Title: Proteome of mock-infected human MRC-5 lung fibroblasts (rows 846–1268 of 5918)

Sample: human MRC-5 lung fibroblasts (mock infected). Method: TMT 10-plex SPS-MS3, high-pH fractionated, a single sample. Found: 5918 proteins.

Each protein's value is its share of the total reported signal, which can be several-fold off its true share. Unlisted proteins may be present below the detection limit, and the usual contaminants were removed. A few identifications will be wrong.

gene	accession	share (%)
WNK1	Q9H4A3	0.028
PGM2	Q96G03	0.028
ACSL3	O95573	0.028
MLEC	Q14165	0.028
RPL12	P30050	0.028
ASAP1	Q9ULH1	0.028
HDAC2	Q92769	0.028
HSPA4L	O95757	0.028
EZR	P15311	0.028
PDGFRA	P16234	0.028
TMED10	P49755	0.027
DDAH2	O95865	0.027
REEP5	Q00765	0.027
ARPC1B	O15143	0.027
PTBP1	P26599	0.027
TWF2	Q6IBS0	0.027
TES	Q9UGI8	0.027
OAT	P04181	0.027
RAB5C	P51148	0.027
GYS1	P13807	0.027
ATG7	O95352	0.027
FAP	Q12884	0.027
RBM25	P49756	0.027
ITSN1	Q15811	0.027
NUP205	Q92621	0.027
FLOT1	O75955	0.027
RFTN1	Q14699	0.027
THOP1	P52888	0.027
INPPL1	O15357	0.027
CUL2	Q13617	0.027
FXR1	P51114	0.027
TMSB10	P63313	0.027
CTSC	P53634	0.027
KIF1C	O43896	0.027
YAP1	P46937	0.027
GSR	P00390	0.027
TMED2	Q15363	0.027
SRM	P19623	0.027
SMC3	Q9UQE7	0.027
AKR1C1	Q04828	0.027
PSMD5	Q16401	0.027
ITGB5	P18084	0.027
GNAS	Q5JWF2	0.027
CMBL	Q96DG6	0.027
DPYSL3	Q14195	0.027
NT5C2	P49902	0.027
MFGE8	Q08431	0.027
ANXA4	P09525	0.027
KANK2	Q63ZY3	0.027
GNS	P15586	0.027
ANP32A	P39687	0.027
TRIOBP	Q9H2D6	0.027
UBE2N	P61088	0.027
ATP5PF	P18859	0.027
NEMF	O60524	0.027
LTN1	O94822	0.027
SCRIB	Q14160	0.027
GNPDA1	P46926	0.026
TMX3	Q96JJ7	0.026
NSFL1C	Q9UNZ2	0.026
FNDC3B	Q53EP0	0.026
IKBKG	Q9Y6K9	0.026
MOV10	Q9HCE1	0.026
RPS7	P62081	0.026
CDH13	P55290	0.026
CAPRIN1	Q14444	0.026
MARCKS	P29966	0.026
CDK5RAP3	Q96JB5	0.026
CCAR1	Q8IX12	0.026
HGF	P14210	0.026
DNAJB1	P25685	0.026
KHDRBS1	Q07666	0.026
PRKAA1	Q13131	0.026
IGFBP7	Q16270	0.026
FOCAD	Q5VW36	0.026
CAVIN3	Q969G5	0.026
TRAPPC8	Q9Y2L5	0.026
SUPT5H	O00267	0.026
AKAP12	Q02952	0.026
GPD2	P43304	0.026
SNX18	Q96RF0	0.026
RASA1	P20936	0.026
CCDC47	Q96A33	0.026
SART3	Q15020	0.026
SEC63	Q9UGP8	0.026
JUP	P14923	0.026
ATRX	P46100	0.026
PACS1	Q6VY07	0.026
PPP2R5D	Q14738	0.026
CRYBG3	Q68DQ2	0.026
SKP1	P63208	0.026
SLC38A10	Q9HBR0	0.026
TACC1	O75410	0.026
API5	Q9BZZ5	0.026
MICAL1	Q8TDZ2	0.026
SLC25A24	Q6NUK1	0.026
ILF2	Q12905	0.026
EIF2AK2	P19525	0.026
NAPA	P54920	0.026
OGA	O60502	0.026
ME1	P48163	0.026
BICD2	Q8TD16	0.026
TUBA1A	Q71U36	0.026
GOLGA2	Q08379	0.026
UQCRC2	P22695	0.026
GCLC	P48506	0.026
SMC1A	Q14683	0.026
ZFR	Q96KR1	0.025
SAR1A	Q9NR31	0.025
MACROH2A1	O75367	0.025
SNX2	O60749	0.025
SNRPD2	P62316	0.025
NANS	Q9NR45	0.025
PRKAR2A	P13861	0.025
PSMB5	P28074	0.025
PRPS1	P60891	0.025
NAGK	Q9UJ70	0.025
EXOC7	Q9UPT5	0.025
LMAN2	Q12907	0.025
LRRC47	Q8N1G4	0.025
ACOT7	O00154	0.025
ABCD3	P28288	0.025
RPL19	P84098	0.025
RPS6KA3	P51812	0.025
MYO1E	Q12965	0.025
DPP9	Q86TI2	0.025
LRRFIP1	Q32MZ4	0.025
SMURF2	Q9HAU4	0.025
TRPV2	Q9Y5S1	0.025
GAA	P10253	0.025
NAT10	Q9H0A0	0.025
CAT	P04040	0.025
MYCBP2	O75592	0.025
NLN	Q9BYT8	0.025
PPP1R9B	Q96SB3	0.025
PML	P29590	0.025
PSMD7	P51665	0.025
RAB2A	P61019	0.025
PSMD13	Q9UNM6	0.025
MTREX	P42285	0.025
ARPC3	O15145	0.025
EIF3G	O75821	0.025
SBDS	Q9Y3A5	0.025
CHMP4B	Q9H444	0.025
OXSR1	O95747	0.025
HNRNPAB	Q99729	0.025
DDX21	Q9NR30	0.025
TPM1	P09493	0.025
SNX1	Q13596	0.025
SPARC	P09486	0.025
VCAM1	P19320	0.025
ASAH1	Q13510	0.025
PEAK1	Q9H792	0.025
PPM1G	O15355	0.025
CBX3	Q13185	0.025
GRB2	P62993	0.025
UBLCP1	Q8WVY7	0.025
ADD3	Q9UEY8	0.025
PICALM	Q13492	0.025
CCDC6	Q16204	0.024
LGALS3	P17931	0.024
ATXN10	Q9UBB4	0.024
UAP1	Q16222	0.024
TGFB1I1	O43294	0.024
SNRPD3	P62318	0.024
LONP1	P36776	0.024
SYNPO	Q8N3V7	0.024
RPL34	P49207	0.024
PRRC2A	P48634	0.024
HMGB2	P26583	0.024
SGTA	O43765	0.024
CUL4A	Q13619	0.024
ATP6V1C1	P21283	0.024
KIDINS220	Q9ULH0	0.024
NUTF2	P61970	0.024
UBE2Z	Q9H832	0.024
BLVRA	P53004	0.024
KIF13A	Q9H1H9	0.024
TM9SF2	Q99805	0.024
CACYBP	Q9HB71	0.024
ITGA3	P26006	0.024
PSMB7	Q99436	0.024
TRAP1	Q12931	0.024
DDAH1	O94760	0.024
EMILIN1	Q9Y6C2	0.024
ARHGAP17	Q68EM7	0.024
ERP44	Q9BS26	0.024
SAMHD1	Q9Y3Z3	0.024
NEO1	Q92859	0.024
UBFD1	O14562	0.024
ERH	P84090	0.024
PKN2	Q16513	0.024
GYG1	P46976	0.024
CSNK2A1	P68400	0.024
NAV1	Q8NEY1	0.024
FKBP15	Q5T1M5	0.024
DAPK3	O43293	0.024
EIF3E	P60228	0.024
COL5A1	P20908	0.024
XRN2	Q9H0D6	0.024
CYCS	P99999	0.024
U2AF2	P26368	0.024
LARP1	Q6PKG0	0.024
WNT5A	P41221	0.024
PNPLA6	Q8IY17	0.024
CDC42BPA	Q5VT25	0.024
EIF2B3	Q9NR50	0.024
BAX	Q07812	0.024
MGAT5	Q09328	0.024
SRGAP1	Q7Z6B7	0.024
CLPX	O76031	0.023
ASMTL	O95671	0.023
ATP5PB	P24539	0.023
CPT1A	P50416	0.023
ACBD3	Q9H3P7	0.023
TMEM214	Q6NUQ4	0.023
ATP5PD	O75947	0.023
CCAR2	Q8N163	0.023
PRKACA	P17612	0.023
CLPTM1	O96005	0.023
TRIM32	Q13049	0.023
EIF3D	O15371	0.023
TPD52L2	O43399	0.023
COX4I1	P13073	0.023
SAFB2	Q14151	0.023
MAP1S	Q66K74	0.023
NSDHL	Q15738	0.023
KPNA6	O60684	0.023
LAMA4	Q16363	0.023
VCPIP1	Q96JH7	0.023
NAMPT	P43490	0.023
AP3M1	Q9Y2T2	0.023
CTTNBP2NL	Q9P2B4	0.023
RAB6A	P20340	0.023
ARPC1A	Q92747	0.023
EXOC5	O00471	0.023
RRM1	P23921	0.023
SLC44A2	Q8IWA5	0.023
S100A13	Q99584	0.023
GTPBP4	Q9BZE4	0.023
NOP58	Q9Y2X3	0.023
PSAT1	Q9Y617	0.023
NOP56	O00567	0.023
PDIA5	Q14554	0.023
MICAL2	O94851	0.023
ACOT9	Q9Y305	0.023
NUB1	Q9Y5A7	0.023
RBM12	Q9NTZ6	0.023
DLAT	P10515	0.023
PRKG1	Q13976	0.023
ANO10	Q9NW15	0.023
DDX23	Q9BUQ8	0.023
PTPA	Q15257	0.023
TCF25	Q9BQ70	0.023
NUP153	P49790	0.023
GRPEL1	Q9HAV7	0.023
LUC7L2	Q9Y383	0.023
UPF2	Q9HAU5	0.023
ARIH1	Q9Y4X5	0.023
AGO2	Q9UKV8	0.023
ITPA	Q9BY32	0.023
GCC2	Q8IWJ2	0.022
PDLIM4	P50479	0.022
EFL1	Q7Z2Z2	0.022
CDV3	Q9UKY7	0.022
AP1M1	Q9BXS5	0.022
GAPVD1	Q14C86	0.022
DDX6	P26196	0.022
SEC13	P55735	0.022
SMARCC2	Q8TAQ2	0.022
YBX1	P67809	0.022
MT2A	P02795	0.022
PBXIP1	Q96AQ6	0.022
VPS53	Q5VIR6	0.022
LRBA	P50851	0.022
HSD17B10	Q99714	0.022
HPCAL1	P37235	0.022
VPS4A	Q9UN37	0.022
AACS	Q86V21	0.022
PRPF6	O94906	0.022
PAFAH1B2	P68402	0.022
ENG	P17813	0.022
DBNL	Q9UJU6	0.022
CDH11	P55287	0.022
NAA50	Q9GZZ1	0.022
COPS5	Q92905	0.022
APPL2	Q8NEU8	0.022
ME2	P23368	0.022
GNB1	P62873	0.022
BPNT1	O95861	0.022
SH3KBP1	Q96B97	0.022
RAB34	Q9BZG1	0.022
XPOT	O43592	0.022
ADK	P55263	0.022
MBOAT7	Q96N66	0.022
SERPINB8	P50452	0.022
CAB39	Q9Y376	0.022
APEX1	P27695	0.022
PHB1	P35232	0.022
VPS45	Q9NRW7	0.022
GAK	O14976	0.022
CPPED1	Q9BRF8	0.022
MAP7D1	Q3KQU3	0.022
CPNE3	O75131	0.022
PPIG	Q13427	0.022
MAPK3	P27361	0.022
EXOC3	O60645	0.022
EMD	P50402	0.022
PAPSS1	O43252	0.022
SUPT16H	Q9Y5B9	0.022
GLB1	P16278	0.022
ARL3	P36405	0.022
AHNAK2	Q8IVF2	0.022
DLST	P36957	0.022
CPSF6	Q16630	0.022
HTT	P42858	0.022
ACAA1	P09110	0.022
COPS4	Q9BT78	0.022
AK5	Q9Y6K8	0.022
APLP2	Q06481	0.022
LRRC40	Q9H9A6	0.022
DNAJB4	Q9UDY4	0.022
MAT2B	Q9NZL9	0.022
TRIP10	Q15642	0.022
CCND1	P24385	0.021
RPA1	P27694	0.021
U2SURP	O15042	0.021
RPS8	P62241	0.021
EIF4H	Q15056	0.021
PACSIN2	Q9UNF0	0.021
LMNB1	P20700	0.021
EPS15	P42566	0.021
GBP2	P32456	0.021
ASNS	P08243	0.021
PSMD14	O00487	0.021
AKT1	P31749	0.021
HSPE1	P61604	0.021
STAU1	O95793	0.021
AIFM1	O95831	0.021
RPS21	P63220	0.021
CMAS	Q8NFW8	0.021
MAD1L1	Q9Y6D9	0.021
EPHB2	P29323	0.021
RANBP6	O60518	0.021
TIMM44	O43615	0.021
SPART	Q8N0X7	0.021
PSMD8	P48556	0.021
FNBP1	Q96RU3	0.021
GEMIN5	Q8TEQ6	0.021
NDUFV3	P56181	0.021
AGFG1	P52594	0.021
OCRL	Q01968	0.021
PPP2CB	P62714	0.021
NIBAN1	Q9BZQ8	0.021
VTA1	Q9NP79	0.021
YKT6	O15498	0.021
VAPB	O95292	0.021
UBA5	Q9GZZ9	0.021
CLINT1	Q14677	0.021
NPLOC4	Q8TAT6	0.021
PLCB3	Q01970	0.021
BAG2	O95816	0.021
XRN1	Q8IZH2	0.021
POLR2B	P30876	0.021
GGH	Q92820	0.021
SEL1L	Q9UBV2	0.021
MAN2B1	O00754	0.021
EWSR1	Q01844	0.021
SRA1	Q9HD15	0.021
GLS	O94925	0.021
SYAP1	Q96A49	0.021
TWF1	Q12792	0.021
RPL23	P62829	0.021
RBMS2	Q15434	0.021
DHX36	Q9H2U1	0.021
CD151	P48509	0.021
SERPINB1	P30740	0.021
PPP2R2A	P63151	0.021
NUDT9	Q9BW91	0.021
SPECC1	Q5M775	0.021
COG3	Q96JB2	0.021
BCL2L13	Q9BXK5	0.021
RPS18	P62269	0.021
NOL9	Q5SY16	0.021
NF2	P35240	0.021
ANPEP	P15144	0.021
JAK1	P23458	0.021
PRRC1	Q96M27	0.021
PRKAG1	P54619	0.021
SH3BGRL	O75368	0.021
WDR11	Q9BZH6	0.021
MINK1	Q8N4C8	0.02
SURF4	O15260	0.02
PFDN5	Q99471	0.02
UBTF	P17480	0.02
PDAP1	Q13442	0.02
ZC3H7A	Q8IWR0	0.02
DLG1	Q12959	0.02
TM9SF4	Q92544	0.02
DDX24	Q9GZR7	0.02
SLC25A1	P53007	0.02
AGPS	O00116	0.02
ADCY9	O60503	0.02
NAA25	Q14CX7	0.02
ACAD9	Q9H845	0.02
HEBP1	Q9NRV9	0.02
HSD17B12	Q53GQ0	0.02
ARMT1	Q9H993	0.02
GORASP2	Q9H8Y8	0.02
CSTB	P04080	0.02
ZNF638	Q14966	0.02
PSMB2	P49721	0.02
TSC2	P49815	0.02
TAF15	Q92804	0.02
LRSAM1	Q6UWE0	0.02
DKC1	O60832	0.02
PRDX4	Q13162	0.02
GFM1	Q96RP9	0.02
LEMD3	Q9Y2U8	0.02
MGST1	P10620	0.02
IPO4	Q8TEX9	0.02
F3	P13726	0.02
AK2	P54819	0.02